SM 41:0;O3

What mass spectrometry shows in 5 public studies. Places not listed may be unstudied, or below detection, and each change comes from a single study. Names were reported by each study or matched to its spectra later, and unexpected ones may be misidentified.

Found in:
  skeletal muscle (Danio rerio)	1 study
  whole body (Haemonchus contortus)	1 study
  superior frontal grey matter (Homo sapiens)	1 study
  superior frontal white matter (Homo sapiens)	1 study
  superior parietal grey matter (Homo sapiens)	1 study
  superior parietal white matter (Homo sapiens)	1 study
  kidney (Mus musculus)	1 study
  liver (Mus musculus)	1 study